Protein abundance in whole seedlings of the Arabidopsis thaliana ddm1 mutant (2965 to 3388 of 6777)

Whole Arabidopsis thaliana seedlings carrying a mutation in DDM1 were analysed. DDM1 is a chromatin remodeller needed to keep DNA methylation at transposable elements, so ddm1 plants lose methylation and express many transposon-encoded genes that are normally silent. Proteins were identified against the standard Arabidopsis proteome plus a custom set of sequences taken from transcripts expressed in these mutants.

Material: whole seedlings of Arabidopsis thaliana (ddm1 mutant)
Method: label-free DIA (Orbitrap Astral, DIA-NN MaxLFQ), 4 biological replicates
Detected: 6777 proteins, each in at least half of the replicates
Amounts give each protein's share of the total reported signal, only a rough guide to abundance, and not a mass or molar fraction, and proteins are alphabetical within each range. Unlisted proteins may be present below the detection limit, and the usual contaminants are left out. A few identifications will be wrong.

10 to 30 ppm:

| gene | name |
| --- | --- |
| 2-OXOGLUTARATE | 2-oxoglutarate (2OG) and Fe(II)-dependent oxygenase superfamily protein |
| 4CLL7 | 4-coumarate--CoA ligase-like 7 |
| AAE2 | Isovalerate--CoA ligase AAE2 |
| ABC1K8 | Protein ACTIVITY OF BC1 COMPLEX KINASE 8, chloroplastic |
| ABCI21 | ABC transporter I family member 21 |
| ACA1 | Alpha carbonic anhydrase 1, chloroplastic |
| ACA8 | Calcium-transporting ATPase 8, plasma membrane-type |
| ACS | Acetyl-coenzyme A synthetase, chloroplastic/glyoxysomal |
| ADK | Adenylate kinase 1, chloroplastic |
| AGD2 | Probable aldo-keto reductase 2 |
| AGLU1 | Maltase |
| AKR4C11 | Aldo-keto reductase family 4 member C11 |
| ALDH2B7 | Aldehyde dehydrogenase family 2 member B7, mitochondrial |
| ALDH3I1 | Aldehyde dehydrogenase family 3 member I1, chloroplastic |
| ALPHAC-AD | AP-2 complex subunit alpha-2 |
| AP1M2 | AP-1 complex subunit mu-2 |
| AP4M | AP-4 complex subunit mu |
| ARA1 | L-arabinokinase |
| ARR1 | Two-component response regulator ARR1 |
| ASE1 | Amidophosphoribosyltransferase 1, chloroplastic |
| At1g04800 | At1g04800 |
| At1g06510 | Forkhead-associated domain protein |
| At1g06650 | 1-aminocyclopropane-1-carboxylate oxidase homolog 3 |
| At1g07040 | 2-oxoadipate dioxygenase/decarboxylase, chloroplastic |
| At1g07700 | Thioredoxin-like 4, chloroplastic |
| At1g09150 | Pseudouridine synthase and archaeosine transglycosylase (PUA) domain-containing protein |
| At1g09870 | Multiple inositol polyphosphate phosphatase 1 |
| At1g14210 | Ribonuclease T2 family protein |
| At1g15270 | F9L1.21 protein |
| At1g19525 | Pentatricopeptide repeat-containing protein At1g19525 |
| At1g21080 | DNAJ heat shock N-terminal domain-containing protein |
| At1g21680 | DPP6 N-terminal domain-like protein |
| At1g22440 | Alcohol dehydrogenase-like 2 |
| At1g23180 | ARM repeat superfamily protein |
| At1g28350 | Tyrosine--tRNA ligase 2, cytoplasmic |
| At1g28580 | GDSL esterase/lipase At1g28580 |
| At1g30630 | Coatomer subunit epsilon-1 |
| At1g33050 | Uncharacterized protein At1g33050 |
| At1g43190 | Polypyrimidine tract-binding protein homolog 3 |
| At1g43560 | Thioredoxin Y2, chloroplastic |
| At1g47980 | Desiccation-like protein |
| At1g48610 | Putative DNA-binding protein At1g48610 |
| At1g51560 | Pyridoxamine 5'-phosphate oxidase family protein |
| At1g52730 | Serine-threonine kinase receptor-associated protein |
| At1g53430 | Probable LRR receptor-like serine/threonine-protein kinase At1g53430 |
| At1g56220 | Dormancy-associated protein homolog 3 |
| At1g59930 | F23H11.24 protein |
| At1g63310 | Uncharacterized protein At1g63310 |
| At1g65020 | At1g65020 |
| At1g65030 | At1g65030 |
| At1g65820 | Glutathione S-transferase 3, mitochondrial |
| At1g67680 | Signal recognition particle subunit SRP72 |
| At1g75680 | Endoglucanase 10 |
| At1g77670 | At1g77670 |
| At1g77840 | Probable eukaryotic translation initiation factor 5-2 |
| At1g79720 | At1g79720 |
| At2g01600 | Putative clathrin assembly protein At2g01600 |
| At2g01630 | Glucan endo-1,3-beta-glucosidase 3 |
| At2g03640 | Nuclear transport factor 2 (NTF2) family protein with RNA binding (RRM-RBD-RNP motifs) domain-containing protein |
| At2g20050/At2g20040 | Protein phosphatase 2C and cyclic nucleotide-binding/kinase domain-containing protein |
| At2g20330 | At2g20330/F11A3.12 |
| At2g25950 | At2g25950 |
| At2g29340 | Tropinone reductase homolog At2g29340 |
| At2g33255 | Haloacid dehalogenase-like hydrolase domain-containing protein At2g33255 |
| At2g36290 | Alpha/beta-Hydrolases superfamily protein |
| At2g37400 | At2g37400 |
| At2g38710 | Uncharacterized protein At2g38710 |
| At2g40980 | Protein kinase superfamily protein |
| At2g44760 | Dihydroorotate dehydrogenase (DUF3598) |
| At2g44870 | Expressed protein |
| At2g46140 | Desiccation-related protein At2g46140 |
| AT2TE22040__longsense__AT2TE22040.10:375 |  |
| At3g01520 | Universal stress protein A-like protein |
| At3g02510 | Regulator of chromosome condensation (RCC1) family protein |
| At3g03070 | NADH dehydrogenase [ubiquinone] iron-sulfur protein 6, mitochondrial |
| At3g04930 | Probable transcription factor At3g04930 |
| At3g05070 | At3g05070 |
| At3g05190 | Branched-chain-amino-acid aminotransferase-like protein 1 |
| At3g07570 | Cytochrome b561 and DOMON domain-containing protein At3g07570 |
| At3g09800 | Coatomer subunit zeta-2 |
| At3g12130 | Zinc finger CCCH domain-containing protein 36 |
| At3g14920 | Peptide-N4-(N-acetyl-beta-glucosaminyl)asparagine amidase A protein |
| At3g15280 | AT3g15280/K7L4_8 |
| At3g15410 | AT3g15410/MJK13_7 |
| At3g15680 | At3g15680 |
| At3g15810 | Protein LURP-one-related 12 |
| At3g16190 | Probable inactive nicotinamidase At3g16190 |
| At3g19950 | E3 ubiquitin-protein ligase RING1-like |
| At3g21140 | Pyridoxamine 5'-phosphate oxidase family protein |
| At3g21215 | AT3G21215 protein |
| At3g22142 | Bifunctional inhibitor/lipid-transfer protein/seed storage 2S albumin superfamily protein |
| At3g26460 | Major latex protein-like |
| At3g28270 | UPF0496 protein At3g28270 |
| At3g46100 | Histidine--tRNA ligase, chloroplastic/mitochondrial |
| At3g46280 | Kinase-like protein |
| At3g50520 | Phosphoglycerate mutase-like protein 4 |
| At3g54290 | At3g54290 |
| At3g62140 | NEFA-interacting nuclear protein |
| At4g08310 | DNA ligase |
| At4g09520 | Cofactor-independent phosphoglycerate mutase |
| At4g09750 | NAD(P)-binding Rossmann-fold superfamily protein |
| At4g12980 | Cytochrome b561 and DOMON domain-containing protein At4g12980 |
| At4g18030 | Probable methyltransferase PMT14 |
| At4g20830 | Berberine bridge enzyme-like 19 |
| At4g23620 | Ribosomal protein L25/Gln-tRNA synthetase, anti-codon-binding domain-containing protein |
| At4g24730 | Manganese-dependent ADP-ribose/CDP-alcohol diphosphatase |
| At4g24880 | Snurportin-1 |
| At4g26860 | Pyridoxal phosphate homeostasis protein |
| At4g28706 | At4g29227 |
| At4g28780 | GDSL esterase/lipase At4g28780 |
| At4g29480 | AT4g29480/F17A13_300 |
| At4g29490 | Xaa-Pro dipeptidase |
| At4g30310 | FGGY carbohydrate kinase domain-containing protein |
| At4g31210 | DNA topoisomerase |
| At4g33400 | Dem-like protein |
| At4g33480 | At4g33480 |
| At4g36945 | PLC-like phosphodiesterases superfamily protein |
| At4g38550 | Phospholipase-like protein (PEARLI 4) family protein |
| At5g01670 | At5g01670 |
| At5g06830 | CDK5RAP3 protein homolog |
| At5g07360 | Amidase family protein |
| At5g10020 | Probable inactive receptor kinase At5g10020 |
| At5g10830 | At5g10830 |
| At5g11580 | AT5g11580/F15N18_170 |
| At5g11680 | Classical AGP protein |
| At5g14790 | ARM repeat superfamily protein |
| At5g15910 | NAD(P)-binding Rossmann-fold superfamily protein |
| At5g21105 | L-ascorbate oxidase |
| At5g27390 | Tagatose-6-phosphate ketose/aldose isomerase, putative (Mog1/PsbP/DUF1795-like photosystem II reaction center PsbP family protein) |
| At5g46580 | Pentatricopeptide repeat-containing protein At5g46580, chloroplastic |
| At5g48790 | AT5g48790/K24G6_12 |
| At5g48960 | HAD-superfamily hydrolase, subfamily IG, 5'-nucleotidase |
| At5g52970 | Thylakoid lumenal 15.0 kDa protein 2, chloroplastic |
| At5g58110 | AT5g58110/k21l19_90 |
| At5g63180 | Probable pectate lyase 22 |
| At5g65685 | starch synthase |
| ATHB-1 | Uncharacterized protein At2g34510 |
| ATR1 | NADPH--cytochrome P450 reductase 1 |
| ATR2 | NADPH--cytochrome P450 reductase 2 |
| AZI1 | pEARLI1-like lipid transfer protein 1 |
| B'DELTA | Serine/threonine protein phosphatase 2A 55 kDa regulatory subunit B' delta isoform |
| BAG7 | BAG family molecular chaperone regulator 7 |
| BHP | Serine/threonine-protein kinase 12 |
| BIO2 | Biotin synthase, mitochondrial |
| BSL2 | Serine/threonine-protein phosphatase BSL2 |
| CASP1 | Casparian strip membrane protein 1 |
| CBC2 | Serine/threonine-protein kinase 52 |
| CBP20 | Nuclear cap-binding protein subunit 2 |
| CDC5 | Cell division cycle 5-like protein |
| CFIS2 | Pre-mRNA cleavage factor Im 25 kDa subunit 2 |
| CFM3A | CRM-domain containing factor CFM3A, chloroplastic/mitochondrial |
| CFM4 | At4g39040 |
| CGLD11 | Expressed protein |
| ChlADR1 | NADPH-dependent aldehyde reductase 1, chloroplastic |
| CHUP1 | Protein CHUP1, chloroplastic |
| CID4 | Polyadenylate-binding protein-interacting protein 4 |
| CJD1 | Protein CHLOROPLAST J-LIKE DOMAIN 1, chloroplastic |
| CLC-A | Chloride channel protein CLC-a |
| CLD1 | Alpha/beta-Hydrolases superfamily protein |
| CML12 | Calmodulin-like protein 12 |
| CPK1 | Calcium-dependent protein kinase 1 |
| CPRD49 | GDSL esterase/lipase CPRD49 |
| CRK10 | Cysteine-rich receptor-like protein kinase 10 |
| CRRSP55 | Cysteine-rich repeat secretory protein 55 |
| CRS2A | Chloroplastic group IIB intron splicing facilitator CRS2-A, chloroplastic |
| CRWN4 | Protein CROWDED NUCLEI 4 |
| CTEXP | Kinase family with ARM repeat domain-containing protein |
| CuAOzeta | Amine oxidase [copper-containing] zeta, peroxisomal |
| CYP18-2 | Peptidyl-prolyl cis-trans isomerase CYP18-2 |
| CYP19-2 | Peptidyl-prolyl cis-trans isomerase CYP19-2 |
| CYP84A1 | Cytochrome P450 84A1 |
| CYTB5-B | Cytochrome b5 isoform B |
| D6PK | Serine/threonine-protein kinase D6PK |
| DAC | AT3g17930/MEB5_15 |
| DAPB2 | 4-hydroxy-tetrahydrodipicolinate reductase 2, chloroplastic |
| DEGP7 | Protease Do-like 7 |
| DELTA-OAT | Ornithine aminotransferase, mitochondrial |
| DIR21 | Dirigent protein 21 |
| dl3250c | AT4g14420/dl3250c |
| DL3935W | Uveal autoantigen with coiled-coil/ankyrin |
| DMP2 | Protein DMP2 |
| DRG1 | Developmentally-regulated G-protein 1 |
| ECT10 | YTH domain-containing family protein |
| ECT3 | YTH domain-containing protein ECT3 |
| EIF2A | Eukaryotic translation initiation factor 2 subunit alpha |
| EIF4E1 | Eukaryotic translation initiation factor 4E-1 |
| EMB1067 | 2'-phosphotransferase |
| EMB1187 | Probable ethanolamine kinase |
| EMB140 | EMBRYO DEFECTIVE 140 |
| ENO3 | Cytosolic enolase 3 |
| ENODL13 | Early nodulin-like protein 13 |
| ETFA | Electron transfer flavoprotein subunit alpha, mitochondrial |
| ETFB | Electron transfer flavoprotein subunit beta, mitochondrial |
| EXO | Protein EXORDIUM |
| EXO70A1 | Exocyst complex component EXO70A1 |
| F10L8.3 | At1g53120 |
| F11C1_110 | Anthranilate N-hydroxycinnamoyl/benzoyltransferase-like protein |
| F17A17.1 | Putative ribulose-1,5-bisphosphate carboxylase/oxygenase small subunit N-methyltransferase I |
| F27H5_130 | Palmitoyl-protein thioesterase 1 |
| F2A19.140 | AT3g61540/F2A19_140 |
| F3H | Naringenin,2-oxoglutarate 3-dioxygenase |
| F4P12_260 | Tetratricopeptide repeat (TPR)-like superfamily protein |
| F7A19.14 | F7A19.14 protein |
| F9D16.290 | Pectin lyase-like superfamily protein |
| F9F8.12 | Outer membrane OMP85 family protein |
| FAP3 | Fatty-acid-binding protein 3, chloroplastic |
| FBA4 | Fructose-bisphosphate aldolase 4, cytosolic |
| FDH | 3-ketoacyl-CoA synthase 10 |
| FKBP13 | Peptidyl-prolyl cis-trans isomerase FKBP13, chloroplastic |
| FKBP53 | Peptidyl-prolyl cis-trans isomerase FKBP53 |
| FLA10 | Fasciclin-like arabinogalactan protein 10 |
| FLA18 | Fasciclin-like arabinogalactan protein 18 |
| FPA | Flowering time control protein FPA |
| FPGS1 | Folylpolyglutamate synthase |
| FTRA2 | Ferredoxin-thioredoxin reductase subunit A2, chloroplastic |
| FUC1 | Alpha-L-fucosidase 1 |
| FXG1 | Alpha-L-fucosidase 3 |
| GAMMA-ADR | AP-1 complex subunit gamma-1 |
| GASA4 | Gibberellin-regulated protein 4 |
| GBSS1 | Granule-bound starch synthase 1, chloroplastic/amyloplastic |
| GET3A | ATPase GET3A |
| GGR | Heterodimeric geranylgeranyl pyrophosphate synthase small subunit, chloroplastic |
| GLCAK1 | Glucuronokinase 1 |
| GLP10 | Germin-like protein subfamily 2 member 4 |
| GLXI-LIKE | At5g57040 |
| GRF7 | 14-3-3-like protein GF14 nu |
| GRXS14 | Monothiol glutaredoxin-S14, chloroplastic |
| GSTU13 | Glutathione S-transferase U13 |
| GULLO2 | L-gulonolactone oxidase 2 |
| HDC1 | Zinc finger CCCH domain protein |
| HDT4 | Histone deacetylase HDT4 |
| HIR4 | Hypersensitive-induced response protein 4 |
| HISN3 | 1-(5-phosphoribosyl)-5-[(5-phosphoribosylamino)methylideneamino] imidazole-4-carboxamide isomerase HISN3, chloroplastic |
| HXK1 | Hexokinase-1 |
| HXK2 | Hexokinase-2 |
| IF3-1 | Translation initiation factor IF3-1, mitochondrial |
| IGPS | Indole-3-glycerol phosphate synthase, chloroplastic |
| ILL1 | IAA-amino acid hydrolase ILR1-like 1 |
| ILL4 | IAA-amino acid hydrolase ILR1-like 4 |
| ILP1 | F20D23.9 protein |
| IMPDH | Inosine-5'-monophosphate dehydrogenase 1 |
| ING2 | PHD finger protein ING2 |
| INVE | Alkaline/neutral invertase E, chloroplastic |
| IPP1 | Isopentenyl-diphosphate Delta-isomerase I, chloroplastic |
| ISE4 | RuvB-like helicase |
| ISS1 | Aromatic aminotransferase ISS1 |
| JAL41 | Jacalin-related lectin 41 |
| KEA2 | K(+) efflux antiporter 2, chloroplastic |
| KEU | SNARE-interacting protein KEULE |
| KINB2 | SNF1-related protein kinase regulatory subunit beta-2 |
| LACS6 | Long chain acyl-CoA synthetase 6, peroxisomal |
| LARP1A | La-related protein 1A |
| LARP6B | La-related protein 6B |
| LCP1 | ATP-dependent protease La (LON) domain protein |
| LESV | Protein LIKE EARLY STARVATION, chloroplastic |
| LIF2 | Heterogeneous nuclear ribonucleoprotein Q |
| LIS | U4/U6 small nuclear ribonucleoprotein PRP4-like protein |
| LKHA4 | Leucine aminopeptidase |
| LOG8 | Cytokinin riboside 5'-monophosphate phosphoribohydrolase LOG8 |
| LSM3B | Sm-like protein LSM3B |
| LTP8 | Non-specific lipid-transfer protein 8 |
| LTPG13 | Non-specific lipid transfer protein GPI-anchored 13 |
| MAGL16 | Alpha/beta-Hydrolases superfamily protein |
| MAM1 | Methylthioalkylmalate synthase 1, chloroplastic |
| MAP70.4 | Microtubule-associated protein 70-4 |
| MBF1A | Multiprotein-bridging factor 1a |
| MBS2 | Protein METHYLENE BLUE SENSITIVITY 2 |
| MCA23.20 | AT5g47860/MCA23_20 |
| MDB19.5 | Alpha/beta-Hydrolases superfamily protein |
| MES1 | Methylesterase 1 |
| MIC10 | MICOS complex subunit MIC10 |
| MIND1 | Septum site-determining protein minD homolog, chloroplastic |
| MJB21.9 | glucan endo-1,3-beta-D-glucosidase |
| MJC20.20 | Dbj|BAA84809.1 |
| ML1 | Protein MEI2-like 1 |
| MOCS2 | Molybdopterin synthase catalytic subunit |
| MPA24.11 | At5g65760 |
| MPK16 | Mitogen-activated protein kinase 16 |
| MPK8 | Mitogen-activated protein kinase 8 |
| MRI1.6 | BNR/Asp-box repeat family protein |
| MRL1 | Pentatricopeptide repeat-containing protein MRL1, chloroplastic |
| MRPL11 | Large ribosomal subunit protein uL11m |
| MSJ1.11 | Nuclear protein-like |
| MSJ1.22 | fructose-bisphosphatase |
| MSRA3 | Peptide methionine sulfoxide reductase A3 |
| MSRB1 | Peptide methionine sulfoxide reductase B1, chloroplastic |
| MTV1 | Protein MODIFIED TRANSPORT TO THE VACUOLE 1 |
| MUD21.12 | Ribosomal protein L25/Gln-tRNA synthetase, anti-codon-binding domain-containing protein |
| MUF9.9 | Protein transport protein Sec61 subunit beta |
| NAIP2 | At1g16520 |
| NASP | Tetratricopeptide repeat (TPR)-like superfamily protein |
| ndhI | NAD(P)H-quinone oxidoreductase subunit I, chloroplastic |
| NHL3 | NDR1/HIN1-like protein 3 |
| NIA1 | Nitrate reductase [NADH] 1 |
| NIT2 | Nitrilase 2 |
| NMT1 | Glycylpeptide N-tetradecanoyltransferase 1 |
| NODGS | Nodulin/glutamine synthase-like protein |
| NOP5-1 | Probable nucleolar protein 5-1 |
| NUP1 | Nuclear pore complex protein NUP1 |
| NUP93A | Nuclear pore complex protein NUP93A |
| NUP98A | Nuclear pore complex protein NUP98A |
| OBGL | GTP-binding protein OBGC, chloroplastic |
| OPR2 | 12-oxophytodienoate reductase 2 |
| P58IPK | DnaJ protein P58IPK homolog |
| PAE2 | Proteasome subunit alpha type-5-B |
| PAE3 | Pectin acetylesterase 3 |
| PAF2 | Proteasome subunit alpha type-1-B |
| PAM71-HL | Protein PAM71-homolog, chloroplastic |
| PANK2 | Pantothenate kinase 2 |
| PAP10 | Purple acid phosphatase 10 |
| PAP9 | Probable plastid-lipid-associated protein 9, chloroplastic |
| PBB2 | Proteasome subunit beta type-7-B |
| PCNA2 | Proliferating cell nuclear antigen 2 |
| PDIL2-2 | Protein disulfide-isomerase like 2-2 |
| PDS5C | Sister chromatid cohesion protein PDS5 homolog C |
| PELPK1 | Protein PELPK1 |
| PEP | RNA-binding KH domain-containing protein PEPPER |
| PER23 | Peroxidase 23 |
| PER31 | Peroxidase 31 |
| PER62 | Peroxidase 62 |
| PER70 | Peroxidase 70 |
| PES1 | Phytyl ester synthase 1, chloroplastic |
| PFK7 | ATP-dependent 6-phosphofructokinase 7 |
| PGRL1B | PGR5-like protein 1B, chloroplastic |
| PH1 | Pleckstrin homology domain-containing protein 1 |
| PHB1 | Prohibitin-1, mitochondrial |
| PHB6 | Prohibitin-6, mitochondrial |
| PME17 | Probable pectinesterase/pectinesterase inhibitor 17 |
| PMES | Protein phosphatase methylesterase 1 |
| PMRT15 | Protein arginine N-methyltransferase 1.5 |
| POSF21 | Probable transcription factor PosF21 |
| PPA5 | Soluble inorganic pyrophosphatase 5 |
| PRF3 | Profilin-3 |
| PRMT11 | Protein arginine N-methyltransferase 1.1 |
| PRMT14 | Probable histone-arginine methyltransferase 1.4 |
| PTEN2A | Phosphatidylinositol 3,4,5-trisphosphate 3-phosphatase and protein-tyrosine-phosphatase PTEN2A |
| PURU1 | Formyltetrahydrofolate deformylase 1, mitochondrial |
| PYD2 | Dihydropyrimidinase |
| RABA4A | Ras-related protein RABA4a |
| RACK1C | Small ribosomal subunit protein RACK1x |
| RAD23A | Probable ubiquitin receptor RAD23a |
| RBGD3 | RNA-binding (RRM/RBD/RNP motifs) family protein |
| RD19C | Probable cysteine protease RD19C |
| RFC3 | Protein REGULATOR OF FATTY ACID COMPOSITION 3, chloroplastic |
| RH14 | DEAD-box ATP-dependent RNA helicase 14 |
| RH21 | DEAD-box ATP-dependent RNA helicase 21 |
| RH22 | DEAD-box ATP-dependent RNA helicase 22 |
| RH39 | DEAD-box ATP-dependent RNA helicase 39 |
| RH47 | DEAD-box ATP-dependent RNA helicase 47, mitochondrial |
| RH5 | DEAD-box ATP-dependent RNA helicase 5 |
| RICE1 | Protein RISC-INTERACTING CLEARING 3'-5' EXORIBONUCLEASE 1 |
| RLF | Cytochrome b5 domain-containing protein RLF |
| RLP51 | Receptor-like protein 51 |
| RNU1 | U1 small nuclear ribonucleoprotein 70 kDa |
| RPA2A | Replication protein A 32 kDa subunit A |
| RPN3B | 26S proteasome non-ATPase regulatory subunit 3 homolog B |
| RPN7 | 26S proteasome non-ATPase regulatory subunit 6 homolog |
| RPN8B | 26S proteasome non-ATPase regulatory subunit 7 homolog B |
| rpoC1 | DNA-directed RNA polymerase subunit beta' |
| RPS9M | Small ribosomal subunit protein uS9m |
| RPT5B | 26S proteasome regulatory subunit 6A homolog B |
| RTNLB3 | Reticulon-like protein B3 |
| SAP130A/SAP130B | Spliceosome-associated protein 130 A |
| SAT3 | Serine acetyltransferase 3, mitochondrial |
| SAT5 | Serine acetyltransferase 5 |
| SBT1.3 | Subtilisin-like protease SBT1.3 |
| SBT1.6 | Subtilisin-like protease SBT1.6 |
| SCI1 | Style cell-cycle inhibitor 1 |
| SCL33 | Serine/arginine-rich SC35-like splicing factor SCL33 |
| SCPL42 | Serine carboxypeptidase-like 42 |
| SCY1 | Preprotein translocase subunit SCY1, chloroplastic |
| SDR3a | Short-chain dehydrogenase reductase 3a |
| SEC221 | 25.3 kDa vesicle transport protein SEC22-1 |
| SEC24B | Protein transport protein SEC24 B |
| SEH | soluble epoxide hydrolase |
| SGPP | Haloacid dehalogenase-like hydrolase domain-containing protein Sgpp |
| SH3P3 | SH3 domain-containing protein 3 |
| SIF1 | Kinase-like protein |
| SKIP | SNW/SKI-interacting protein |
| SMD1B | Small nuclear ribonucleoprotein SmD1b |
| SPP3B | Probable sucrose-phosphatase 3b |
| SPS2 | Solanesyl diphosphate synthase 2, chloroplastic |
| SS4 | Probable starch synthase 4, chloroplastic/amyloplastic |
| SSRP1 | FACT complex subunit SSRP1 |
| STKL1 | Transcription factor STKL1 |
| STR7 | Rhodanese-like domain-containing protein 7 |
| SUN1 | SUN domain-containing protein 1 |
| SUR1 | S-alkyl-thiohydroximate lyase SUR1 |
| SWI3D | SWI/SNF complex subunit SWI3D |
| T22I11.11 | Secondary thiamine-phosphate synthase enzyme |
| T22K7_10 | Nicalin |
| T5P19_110 | GroES-like zinc-binding alcohol dehydrogenase family protein |
| TAF9 | Transcription initiation factor TFIID subunit 9 |
| TCP8 | Transcription factor TCP8 |
| TEB | Protein TEEBE |
| TIC21 | Protein TIC 21, chloroplastic |
| TIC56 | Protein TIC 56, chloroplastic |
| TIF3E1 | Eukaryotic translation initiation factor 3 subunit E |
| TIM22-2 | Chloroplastic import inner membrane translocase subunit TIM22-2 |
| TML | At5g57460 |
| TMN12 | Transmembrane 9 superfamily member 12 |
| TOL3 | TOM1-like protein 3 |
| TOM20-2 | Mitochondrial import receptor subunit TOM20-2 |
| TOM2A | Tobamovirus multiplication protein 2A |
| TPR2 | Topless-related protein 2 |
| TRM6 | tRNA (adenine(58)-N(1))-methyltransferase non-catalytic subunit TRM6 |
| TRME | At1g78010 |
| TRN1 | Transportin-1 |
| TRX4 | Thioredoxin H4 |
| TYRAAT2 | Arogenate dehydrogenase 2, chloroplastic |
| U1A | U1 small nuclear ribonucleoprotein A |
| UBC1 | Ubiquitin-conjugating enzyme E2 1 |
| UBC35 | Ubiquitin-conjugating enzyme E2 35 |
| UGE3 | Bifunctional UDP-glucose 4-epimerase and UDP-xylose 4-epimerase 3 |
| UGT72B1 | UDP-glycosyltransferase 72B1 |
| UGT73B5 | UDP-glycosyltransferase 73B5 |
| UGT75B1 | UDP-glycosyltransferase 75B1 |
| UGT79B2 | UDP-glycosyltransferase 79B2 |
| VCS | Enhancer of mRNA-decapping protein 4 |
| VHA-E3 | V-type proton ATPase subunit E3 |
| WDL4 | Protein WVD2-like 4 |
| XI-2 | Myosin-6 |
| XPO1 | Protein EXPORTIN 1A |
| XRCC4 | DNA repair protein XRCC4 |